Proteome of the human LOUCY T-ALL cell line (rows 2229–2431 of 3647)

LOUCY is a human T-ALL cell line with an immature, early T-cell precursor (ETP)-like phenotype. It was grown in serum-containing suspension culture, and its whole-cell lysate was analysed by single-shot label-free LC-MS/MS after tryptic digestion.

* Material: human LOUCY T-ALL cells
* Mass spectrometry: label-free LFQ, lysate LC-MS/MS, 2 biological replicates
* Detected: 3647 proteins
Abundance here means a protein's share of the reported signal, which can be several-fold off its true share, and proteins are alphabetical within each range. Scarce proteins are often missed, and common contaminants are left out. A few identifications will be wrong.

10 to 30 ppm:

* AAAS
* ACSS1
* AGO2
* AKAP8L
* ALDH1B1
* ANKFY1
* AP2S1
* ARFGEF1
* ARHGAP4
* ARL6IP5
* ARMC8
* ARMT1
* ASH2L
* ASRGL1
* ATP6V1C1
* ATP6V1H
* ATRX
* AURKB
* BIRC6/MIEF2
* BOD1L1/BOD1
* BRCC3
* BRD4
* CASP8
* CCDC43
* CCNK
* CD84
* CD93/PCSK1N
* CDK9
* CIAO2B
* CLPB
* CMTM6
* CNOT2
* CRLF3
* CSNK1A1/CSNK1A1L
* CTDSPL2
* CTSB
* CUTC
* CYC1
* DERL1
* DGLUCY
* DHRS7
* DHX36
* DHX38
* DIS3
* DNAAF10
* DNAAF5
* DNAJB6/DNAJB3/DNAJB8/…
* DNAJC3
* DOCK7
* DPF3
* EBNA1BP2
* ECHDC1
* EFL1
* EIF2B2
* EIPR1
* EMG1
* EPS15L1
* ETV6
* EXOC4
* EXOC5
* EXOSC2
* FAIM
* FAM107B
* FGD3
* FMNL1/FMNL2
* FNTB
* GCSH
* GINS1
* GINS3
* GIT2
* GNL3
* GON7
* GPKOW
* GRN
* GSDMD
* GTF3C1
* HDHD5
* HEXA
* HEXB
* HIKESHI
* HMOX2
* HPF1
* HS2ST1
* IFITM2
* IGFBP2
* IREB2
* IRF5
* IVNS1ABP
* KAT7
* KIF15
* KIF20A
* LAIR1/LAIR2
* LSM1
* MAD1L1
* MAD2L1
* MAGT1
* MAP1S
* MBD3
* MIS18A
* MPP1
* MRPL15
* MRPL39
* MRTO4
* MTX1
* MYD88
* MYO1F
* NBN
* NCBP3
* NDUFA6
* NDUFA9
* NDUFV1
* NEDD1
* NEK7/NEK6
* NELFCD
* NFYC
* NPTN
* NUBP2
* OCIAD1
* OSBPL3
* PAXX
* PC
* PCCA
* PDP1
* PDPR
* PFN2
* PICALM/SNAP91
* PIK3R1/PIK3R3
* PITX1/PITX2
* POLR1F
* POLR2I
* PPHLN1
* PPIL4
* PPP1R18
* PPP2R5E/PPP2R5B
* PRIM1
* PRIM2
* PSMB10
* PSPH
* PTCD3
* PTRH2
* PYGL
* RAB44
* RAB5A
* RASSF2/RASSF4
* RBPJ
* RDX
* RER1
* REXO2
* RFC1
* RHEX
* RPRD1A
* RPS6KA1
* RRP9
* RSL1D1
* SAAL1
* SCRN2
* SCYL1
* SDF2
* SELENOF
* SH3GL1/SH3GL2
* SHPK
* SLC16A3
* SLC1A4
* SMAD3
* SNAP29
* SNF8
* SP1
* SPC24
* SS18
* SSBP3
* STK38
* STXBP1
* SUPT4H1
* TAB1
* TEX30
* TIMM8B
* TMED2
* TMEM165
* TPRKB
* TRIP12
* TRMT1L
* TRRAP
* TSG101
* TTC39C
* TUBA8
* TXN2
* TXNDC9
* UBFD1
* UBL5
* UBXN4
* UFM1
* UNG
* USP24
* VAPB
* VPS25
* VPS33A
* WAPL
* WDR33
* WDR6
* WIPI2
* YBX3
* YTHDC1
* ZGPAT